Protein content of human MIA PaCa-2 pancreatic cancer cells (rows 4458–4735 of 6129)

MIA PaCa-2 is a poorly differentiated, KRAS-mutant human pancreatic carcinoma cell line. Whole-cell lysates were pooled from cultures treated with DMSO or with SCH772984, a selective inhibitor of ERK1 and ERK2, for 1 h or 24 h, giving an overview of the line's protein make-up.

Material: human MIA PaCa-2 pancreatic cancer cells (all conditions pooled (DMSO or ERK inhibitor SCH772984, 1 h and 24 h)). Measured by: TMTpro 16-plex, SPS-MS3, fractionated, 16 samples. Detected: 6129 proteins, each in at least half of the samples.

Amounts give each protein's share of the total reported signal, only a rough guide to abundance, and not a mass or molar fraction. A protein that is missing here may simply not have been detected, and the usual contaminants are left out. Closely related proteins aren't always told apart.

4458. WDR59 – GATOR2 complex protein WDR59; 13 ppm
4459. MRPS24 – Small ribosomal subunit protein uS3m; 13 ppm
4460. EEF1AKMT4/EEF1AKMT4-ECE2 – EEF1A lysine methyltransferase 4; 13 ppm
4461. MED8 – Mediator of RNA polymerase II transcription subunit 8; 13 ppm
4462. SCAMP2 – Secretory carrier-associated membrane protein 2; 13 ppm
4463. PAXIP1 – PAX-interacting protein 1; 13 ppm
4464. IFT56 – Intraflagellar transport protein 56; 13 ppm
4465. HMOX1 – Heme oxygenase 1; 13 ppm
4466. POLR3D – DNA-directed RNA polymerase III subunit RPC4; 13 ppm
4467. ZCCHC17 – Zinc finger CCHC domain-containing protein 17; 13 ppm
4468. MRPL54 – Large ribosomal subunit protein mL54; 13 ppm
4469. ATP11A – Phospholipid-transporting ATPase IH; 13 ppm
4470. TAF10 – Transcription initiation factor TFIID subunit 10; 13 ppm
4471. DNAJC16 – DnaJ homolog subfamily C member 16; 13 ppm
4472. ZNF593 – Zinc finger protein 593; 13 ppm
4473. TTC33 – Tetratricopeptide repeat protein 33; 13 ppm
4474. NSUN6 – tRNA (cytosine(72)-C(5))-methyltransferase NSUN6; 13 ppm
4475. TUBGCP5 – Gamma-tubulin complex component 5; 13 ppm
4476. CASP2 – Caspase-2; 13 ppm
4477. RBMX2 – RNA-binding motif protein, X-linked 2; 13 ppm
4478. COG6 – Conserved oligomeric Golgi complex subunit 6; 13 ppm
4479. CCNA2 – Cyclin-A2; 13 ppm
4480. AKAP10 – A-kinase anchor protein 10, mitochondrial; 13 ppm
4481. SLC35B2 – Adenosine 3'-phospho 5'-phosphosulfate transporter 1; 13 ppm
4482. ENGASE – Cytosolic endo-beta-N-acetylglucosaminidase; 13 ppm
4483. COMMD8 – COMM domain-containing protein 8; 13 ppm
4484. TDP1 – Tyrosyl-DNA phosphodiesterase 1; 13 ppm
4485. CBLL1 – E3 ubiquitin-protein ligase Hakai; 13 ppm
4486. CAAP1 – Caspase activity and apoptosis inhibitor 1; 13 ppm
4487. MZT2B – Mitotic-spindle organizing protein 2B; 13 ppm
4488. IVNS1ABP – Influenza virus NS1A-binding protein; 13 ppm
4489. MED10 – Mediator of RNA polymerase II transcription subunit 10; 13 ppm
4490. PIK3CB – Phosphatidylinositol 4,5-bisphosphate 3-kinase catalytic subunit beta isoform; 13 ppm
4491. XPO6 – Exportin-6; 13 ppm
4492. GINS1 – DNA replication complex GINS protein PSF1; 13 ppm
4493. METTL9 – Protein-L-histidine N-pros-methyltransferase; 13 ppm
4494. STX5 – Syntaxin-5; 13 ppm
4495. EML1 – Echinoderm microtubule-associated protein-like 1; 13 ppm
4496. FOSL1 – Fos-related antigen 1; 13 ppm
4497. DNAJC15 – DnaJ homolog subfamily C member 15; 13 ppm
4498. NDOR1 – NADPH-dependent diflavin oxidoreductase 1; 13 ppm
4499. WASHC2C – WASH complex subunit 2C; 13 ppm
4500. MOCS2 – Molybdopterin synthase catalytic subunit; 13 ppm
4501. SMYD4 – Protein-lysine N-methyltransferase SMYD4; 13 ppm
4502. ZNF609 – Zinc finger protein 609; 13 ppm
4503. XPR1 – Solute carrier family 53 member 1; 13 ppm
4504. SYNGR2 – Synaptogyrin-2; 13 ppm
4505. TAF1 – Transcription initiation factor TFIID subunit 1; 13 ppm
4506. MTRF1 – Peptide chain release factor 1, mitochondrial; 13 ppm
4507. SLC25A46 – Mitochondrial outer membrane protein SLC25A46; 13 ppm
4508. PRAG1 – Inactive tyrosine-protein kinase PRAG1; 13 ppm
4509. RBKS – Ribokinase; 13 ppm
4510. AMZ2 – Archaemetzincin-2; 13 ppm
4511. FXN – Frataxin, mitochondrial; 12 ppm
4512. VRK2 – Serine/threonine-protein kinase VRK2; 12 ppm
4513. RING1 – E3 ubiquitin-protein ligase RING1; 12 ppm
4514. TRUB2 – Pseudouridylate synthase TRUB2, mitochondrial; 12 ppm
4515. KIAA0319L – Dyslexia-associated protein KIAA0319-like protein; 12 ppm
4516. HAUS5 – HAUS augmin-like complex subunit 5; 12 ppm
4517. PHF21A – PHD finger protein 21A; 12 ppm
4518. ZMIZ1 – Zinc finger MIZ domain-containing protein 1; 12 ppm
4519. NAA16 – N-alpha-acetyltransferase 16, NatA auxiliary subunit; 12 ppm
4520. GPN1 – GPN-loop GTPase 1; 12 ppm
4521. GPR107 – Protein GPR107; 12 ppm
4522. SLC38A10 – Solute carrier family 38 member 10; 12 ppm
4523. MIS18BP1 – Mis18-binding protein 1; 12 ppm
4524. FCF1 – rRNA-processing protein FCF1 homolog; 12 ppm
4525. UVSSA – UV-stimulated scaffold protein A; 12 ppm
4526. SAC3D1 – SAC3 domain-containing protein 1; 12 ppm
4527. TRIM11 – E3 ubiquitin-protein ligase TRIM11; 12 ppm
4528. SLC30A6 – Zinc transporter 6; 12 ppm
4529. CENPB – Major centromere autoantigen B; 12 ppm
4530. DEGS1 – Sphingolipid delta(4)-desaturase DES1; 12 ppm
4531. MTMR2 – Phosphatidylinositol-3,5-bisphosphate 3-phosphatase MTMR2; 12 ppm
4532. KIAA2013 – Uncharacterized protein KIAA2013; 12 ppm
4533. HEATR6 – HEAT repeat-containing protein 6; 12 ppm
4534. RP9 – Retinitis pigmentosa 9 protein; 12 ppm
4535. TFDP1 – Transcription factor Dp-1; 12 ppm
4536. CYB5R4 – Cytochrome b5 reductase 4; 12 ppm
4537. TWSG1 – Twisted gastrulation protein homolog 1; 12 ppm
4538. NHEJ1 – Non-homologous end-joining factor 1; 12 ppm
4539. TTI2 – TELO2-interacting protein 2; 12 ppm
4540. AP4E1 – AP-4 complex subunit epsilon-1; 12 ppm
4541. TMEM230 – Transmembrane protein 230; 12 ppm
4542. PPP1R13B – Apoptosis-stimulating of p53 protein 1; 12 ppm
4543. HMG20B – SWI/SNF-related matrix-associated actin-dependent regulator of chromatin subfamily E member 1-related; 12 ppm
4544. KLF16 – Krueppel-like factor 16; 12 ppm
4545. UBE2G2 – Ubiquitin-conjugating enzyme E2 G2; 12 ppm
4546. TBC1D10A – TBC1 domain family member 10A; 12 ppm
4547. ISCA1 – Iron-sulfur cluster assembly 1 homolog, mitochondrial; 12 ppm
4548. CDCA8 – Borealin; 12 ppm
4549. UBL7 – Ubiquitin-like protein 7; 12 ppm
4550. CMTR2 – Cap-specific mRNA (nucleoside-2'-O-)-methyltransferase 2; 12 ppm
4551. PDXP – Chronophin; 12 ppm
4552. GAS2L1 – GAS2-like protein 1; 12 ppm
4553. POLR3F – DNA-directed RNA polymerase III subunit RPC6; 12 ppm
4554. SGF29 – SAGA-associated factor 29; 12 ppm
4555. NFRKB – Nuclear factor related to kappa-B-binding protein; 12 ppm
4556. SIK3 – Serine/threonine-protein kinase SIK3; 12 ppm
4557. KMT2C – Histone-lysine N-methyltransferase 2C; 12 ppm
4558. MRPS12 – Small ribosomal subunit protein uS12m; 12 ppm
4559. MOB3A – MOB kinase activator 3A; 12 ppm
4560. RNPC3 – RNA-binding region-containing protein 3; 12 ppm
4561. GTF3A – Transcription factor IIIA; 12 ppm
4562. SRBD1 – S1 RNA-binding domain-containing protein 1; 12 ppm
4563. LRIF1 – Ligand-dependent nuclear receptor-interacting factor 1; 12 ppm
4564. MAD2L1BP – MAD2L1-binding protein; 12 ppm
4565. TSC2 – Tuberin; 12 ppm
4566. TMEM70 – Transmembrane protein 70, mitochondrial; 12 ppm
4567. TRMT13 – tRNA:m(4)X modification enzyme TRM13 homolog; 12 ppm
4568. SDHAF3 – Succinate dehydrogenase assembly factor 3, mitochondrial; 12 ppm
4569. TMEM30A – Cell cycle control protein 50A; 12 ppm
4570. IL27RA – Interleukin-27 receptor subunit alpha; 12 ppm
4571. FCHSD1 – F-BAR and double SH3 domains protein 1; 12 ppm
4572. PEX16 – Peroxisomal membrane protein PEX16; 12 ppm
4573. CASP7 – Caspase-7; 12 ppm
4574. STX6 – Syntaxin-6; 12 ppm
4575. ATXN7L3B – Ataxin-7-like protein 3B; 12 ppm
4576. CYBA – Cytochrome b-245 light chain; 12 ppm
4577. GRAMD1A – Protein Aster-A; 12 ppm
4578. TIMM17A – Mitochondrial import inner membrane translocase subunit Tim17-A; 12 ppm
4579. SCAI – Protein SCAI; 12 ppm
4580. CCDC102A – Coiled-coil domain-containing protein 102A; 12 ppm
4581. BAG4 – BAG family molecular chaperone regulator 4; 12 ppm
4582. DAPK1 – Death-associated protein kinase 1; 12 ppm
4583. RAB11B – Ras-related protein Rab-11B; 12 ppm
4584. ACSS1 – Acetyl-coenzyme A synthetase 2-like, mitochondrial; 12 ppm
4585. HIRA – Protein HIRA; 12 ppm
4586. CLSPN – Claspin; 12 ppm
4587. CEP85 – Centrosomal protein of 85 kDa; 12 ppm
4588. SLC7A6OS – Probable RNA polymerase II nuclear localization protein SLC7A6OS; 12 ppm
4589. KAT2A – Histone acetyltransferase KAT2A; 12 ppm
4590. POLR3B – DNA-directed RNA polymerase III subunit RPC2; 12 ppm
4591. COX18 – Cytochrome c oxidase assembly protein COX18, mitochondrial; 12 ppm
4592. MTRES1 – Mitochondrial transcription rescue factor 1; 12 ppm
4593. HAUS1 – HAUS augmin-like complex subunit 1; 12 ppm
4594. SNX18 – Sorting nexin-18; 12 ppm
4595. CANT1 – Soluble calcium-activated nucleotidase 1; 12 ppm
4596. PDE6D – Retinal rod rhodopsin-sensitive cGMP 3',5'-cyclic phosphodiesterase subunit delta; 12 ppm
4597. USP3 – Ubiquitin carboxyl-terminal hydrolase 3; 12 ppm
4598. PPP1R37 – Protein phosphatase 1 regulatory subunit 37; 12 ppm
4599. GAN – Gigaxonin; 12 ppm
4600. ANK2 – Ankyrin-2; 12 ppm
4601. BIRC2 – Baculoviral IAP repeat-containing protein 2; 12 ppm
4602. PPP1R12C – Protein phosphatase 1 regulatory subunit 12C; 12 ppm
4603. ASB9 – Ankyrin repeat and SOCS box protein 9; 11 ppm
4604. COQ6 – Ubiquinone biosynthesis monooxygenase COQ6, mitochondrial; 11 ppm
4605. TTN – Titin; 11 ppm
4606. SGTB – Small glutamine-rich tetratricopeptide repeat-containing protein beta; 11 ppm
4607. NUBPL – Iron-sulfur cluster transfer protein NUBPL; 11 ppm
4608. CLYBL – Citramalyl-CoA lyase, mitochondrial; 11 ppm
4609. TTC9C – Tetratricopeptide repeat protein 9C; 11 ppm
4610. NCOA7 – Nuclear receptor coactivator 7; 11 ppm
4611. CBFB – Core-binding factor subunit beta; 11 ppm
4612. SH2B1 – SH2B adapter protein 1; 11 ppm
4613. ASXL2 – Putative Polycomb group protein ASXL2; 11 ppm
4614. PRXL2B – Prostamide/prostaglandin F synthase; 11 ppm
4615. HPS6 – BLOC-2 complex member HPS6; 11 ppm
4616. WBP4 – WW domain-binding protein 4; 11 ppm
4617. TRAPPC6B – Trafficking protein particle complex subunit 6B; 11 ppm
4618. SERINC3 – Serine incorporator 3; 11 ppm
4619. FGF2 – Fibroblast growth factor 2; 11 ppm
4620. PDLIM3 – PDZ and LIM domain protein 3; 11 ppm
4621. THEM4 – Acyl-coenzyme A thioesterase THEM4; 11 ppm
4622. BDH2 – Dehydrogenase/reductase SDR family member 6; 11 ppm
4623. UBL5 – Ubiquitin-like protein 5; 11 ppm
4624. KHNYN – Protein KHNYN; 11 ppm
4625. VPS39 – Vam6/Vps39-like protein; 11 ppm
4626. ZRSR2/ZRSR2P1 – U2 small nuclear ribonucleoprotein auxiliary factor 35 kDa subunit-related protein 2; 11 ppm
4627. VIPAS39 – Spermatogenesis-defective protein 39 homolog; 11 ppm
4628. ANKRD27 – Ankyrin repeat domain-containing protein 27; 11 ppm
4629. PIBF1 – Progesterone-induced-blocking factor 1; 11 ppm
4630. RXRB – Retinoic acid receptor RXR-beta; 11 ppm
4631. GMEB2 – Glucocorticoid modulatory element-binding protein 2; 11 ppm
4632. ALG3 – Dol-P-Man:Man(5)GlcNAc(2)-PP-Dol alpha-1,3-mannosyltransferase; 11 ppm
4633. ACBD7 – Acyl-CoA-binding domain-containing protein 7; 11 ppm
4634. ITFG1 – T-cell immunomodulatory protein; 11 ppm
4635. DGKZ – Diacylglycerol kinase zeta; 11 ppm
4636. MCEE – Methylmalonyl-CoA epimerase, mitochondrial; 11 ppm
4637. BMI1 – Polycomb complex protein BMI-1; 11 ppm
4638. AMACR – Alpha-methylacyl-CoA racemase; 11 ppm
4639. PROSER3 – Proline and serine-rich protein 3; 11 ppm
4640. FITM2 – Acyl-coenzyme A diphosphatase FITM2; 11 ppm
4641. OIP5 – Protein Mis18-beta; 11 ppm
4642. SERF2 – Small EDRK-rich factor 2; 11 ppm
4643. ZNF592 – Zinc finger protein 592; 11 ppm
4644. MYBL2 – Myb-related protein B; 11 ppm
4645. MUL1 – Mitochondrial ubiquitin ligase activator of NFKB 1; 11 ppm
4646. LPXN – Leupaxin; 11 ppm
4647. CCNL1 – Cyclin-L1; 11 ppm
4648. ZFPL1 – Zinc finger protein-like 1; 11 ppm
4649. SLC5A6 – Sodium-dependent multivitamin transporter; 11 ppm
4650. DHRS3 – Short-chain dehydrogenase/reductase 3; 11 ppm
4651. VWA3B – von Willebrand factor A domain-containing protein 3B; 11 ppm
4652. TRADD – Tumor necrosis factor receptor type 1-associated DEATH domain protein; 11 ppm
4653. ALG8 – Dolichyl pyrophosphate Glc1Man9GlcNAc2 alpha-1,3-glucosyltransferase; 11 ppm
4654. LRRC8A – Volume-regulated anion channel subunit LRRC8A; 11 ppm
4655. UTP23 – rRNA-processing protein UTP23 homolog; 11 ppm
4656. UBE2F – NEDD8-conjugating enzyme UBE2F; 11 ppm
4657. EMC7 – Endoplasmic reticulum membrane protein complex subunit 7; 11 ppm
4658. TFB1M – Dimethyladenosine transferase 1, mitochondrial; 11 ppm
4659. BEND3 – BEN domain-containing protein 3; 11 ppm
4660. MAN2C1 – Alpha-mannosidase 2C1; 11 ppm
4661. REEP3 – Receptor expression-enhancing protein 3; 11 ppm
4662. GEMIN8 – Gem-associated protein 8; 11 ppm
4663. PROCR – Endothelial protein C receptor; 11 ppm
4664. BLTP2 – Bridge-like lipid transfer protein family member 2; 11 ppm
4665. RABGAP1L – Rab GTPase-activating protein 1-like; 11 ppm
4666. DDHD1 – Phospholipase DDHD1; 11 ppm
4667. HDHD2 – Haloacid dehalogenase-like hydrolase domain-containing protein 2; 11 ppm
4668. ARMH3 – Armadillo-like helical domain-containing protein 3; 11 ppm
4669. RUSF1 – RUS family member 1; 11 ppm
4670. ABHD17B – Alpha/beta hydrolase domain-containing protein 17B; 11 ppm
4671. MOCS3 – Adenylyltransferase and sulfurtransferase MOCS3; 11 ppm
4672. DMXL2 – DmX-like protein 2; 11 ppm
4673. CLU – Clusterin; 11 ppm
4674. NDUFC1 – NADH dehydrogenase [ubiquinone] 1 subunit C1, mitochondrial; 11 ppm
4675. ANKRD52 – Serine/threonine-protein phosphatase 6 regulatory ankyrin repeat subunit C; 11 ppm
4676. ASF1B – Histone chaperone ASF1B; 11 ppm
4677. TRIM55 – Tripartite motif-containing protein 55; 11 ppm
4678. NAA30 – N-alpha-acetyltransferase 30; 11 ppm
4679. PRTFDC1 – Phosphoribosyltransferase domain-containing protein 1; 11 ppm
4680. WIPF1 – WAS/WASL-interacting protein family member 1; 11 ppm
4681. PTCD1 – Pentatricopeptide repeat-containing protein 1, mitochondrial; 11 ppm
4682. UBAC2 – Ubiquitin-associated domain-containing protein 2; 11 ppm
4683. TTC21B – Tetratricopeptide repeat protein 21B; 11 ppm
4684. MIOS – GATOR2 complex protein MIOS; 11 ppm
4685. FYTTD1 – UAP56-interacting factor; 11 ppm
4686. DTWD1 – tRNA-uridine aminocarboxypropyltransferase 1; 11 ppm
4687. PPT2 – Lysosomal thioesterase PPT2; 11 ppm
4688. VPS13D – Intermembrane lipid transfer protein VPS13D; 11 ppm
4689. DMAC2L – ATP synthase subunit s, mitochondrial; 11 ppm
4690. ADAMTS20 – A disintegrin and metalloproteinase with thrombospondin motifs 20; 11 ppm
4691. ZNF800 – Zinc finger protein 800; 11 ppm
4692. MANEAL – Glycoprotein endo-alpha-1,2-mannosidase-like protein; 11 ppm
4693. SUMF1 – Formylglycine-generating enzyme; 11 ppm
4694. FARP2 – FERM, ARHGEF and pleckstrin domain-containing protein 2; 11 ppm
4695. EAPP – E2F-associated phosphoprotein; 11 ppm
4696. VPS37A – Vacuolar protein sorting-associated protein 37A; 11 ppm
4697. MSRB2 – Methionine-R-sulfoxide reductase B2, mitochondrial; 11 ppm
4698. CCNDBP1 – Cyclin-D1-binding protein 1; 11 ppm
4699. CST3 – Cystatin-C; 11 ppm
4700. CDK5RAP2 – CDK5 regulatory subunit-associated protein 2; 11 ppm
4701. MED20 – Mediator of RNA polymerase II transcription subunit 20; 11 ppm
4702. CENPN – Centromere protein N; 11 ppm
4703. ARFIP2 – Arfaptin-2; 11 ppm
4704. WDR19 – WD repeat-containing protein 19; 11 ppm
4705. TLK1 – Serine/threonine-protein kinase tousled-like 1; 11 ppm
4706. C3orf38 – Uncharacterized protein C3orf38; 10 ppm
4707. ZNF428 – Zinc finger protein 428; 10 ppm
4708. RPAP2 – Putative RNA polymerase II subunit B1 CTD phosphatase RPAP2; 10 ppm
4709. ZBTB11 – Zinc finger and BTB domain-containing protein 11; 10 ppm
4710. DNAJC21 – DnaJ homolog subfamily C member 21; 10 ppm
4711. UBAC1 – Ubiquitin-associated domain-containing protein 1; 10 ppm
4712. PRKD2 – Serine/threonine-protein kinase D2; 10 ppm
4713. BRD1 – Bromodomain-containing protein 1; 10 ppm
4714. NAF1 – H/ACA ribonucleoprotein complex non-core subunit NAF1; 10 ppm
4715. FBXL6 – F-box/LRR-repeat protein 6; 10 ppm
4716. C1orf174 – UPF0688 protein C1orf174; 10 ppm
4717. TIMM10 – Mitochondrial import inner membrane translocase subunit Tim10; 10 ppm
4718. SRGN – Serglycin; 10 ppm
4719. C1orf50 – Uncharacterized protein C1orf50; 10 ppm
4720. NCKIPSD – NCK-interacting protein with SH3 domain; 10 ppm
4721. CUEDC2 – CUE domain-containing protein 2; 10 ppm
4722. CWF19L2 – CWF19-like protein 2; 10 ppm
4723. ARL6IP5 – PRA1 family protein 3; 10 ppm
4724. TRMU – Mitochondrial tRNA-specific 2-thiouridylase 1; 10 ppm
4725. SUDS3 – Sin3 histone deacetylase corepressor complex component SDS3; 10 ppm
4726. DSC2 – Desmocollin-2; 10 ppm
4727. HDAC8 – Histone deacetylase 8; 10 ppm
4728. MED7 – Mediator of RNA polymerase II transcription subunit 7; 10 ppm
4729. MTHFS – 5-formyltetrahydrofolate cyclo-ligase; 10 ppm
4730. MED13 – Mediator of RNA polymerase II transcription subunit 13; 10 ppm
4731. ABT1 – Activator of basal transcription 1; 10 ppm
4732. MRS2 – Magnesium transporter MRS2 homolog, mitochondrial; 10 ppm
4733. CETN3 – Centrin-3; 10 ppm
4734. PRPF18 – Pre-mRNA-splicing factor 18; 10 ppm
4735. OSTM1 – Osteopetrosis-associated transmembrane protein 1; 10 ppm